## Uncharacterized aminotransferase C1771.03c (SPBC1773.03c) in Schizosaccharomyces pombe [O94562]

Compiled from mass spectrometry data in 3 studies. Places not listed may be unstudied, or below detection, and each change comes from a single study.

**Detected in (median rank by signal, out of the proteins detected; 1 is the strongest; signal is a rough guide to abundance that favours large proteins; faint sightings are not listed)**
- cultured cells; no. 1300 of 2300 (1 study)

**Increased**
- phosphate-free medium for 4 h vs before starvation — Schizosaccharomyces pombe whole-cell lysates — 2.3-fold
- phosphate-free medium for 8 h vs before starvation — Schizosaccharomyces pombe whole-cell lysates — 4.8-fold
- phosphate-free medium for 12 h vs before starvation — Schizosaccharomyces pombe whole-cell lysates — 5.4-fold
- phosphate-free medium for 24 h vs before starvation — Schizosaccharomyces pombe whole-cell lysates — 6.2-fold
- phosphate starvation for 12 h vs phosphate-replete medium — culture medium of Schizosaccharomyces pombe cells grown in defined synthetic medium for 12 h — quantified only in phosphate-starved (n=3)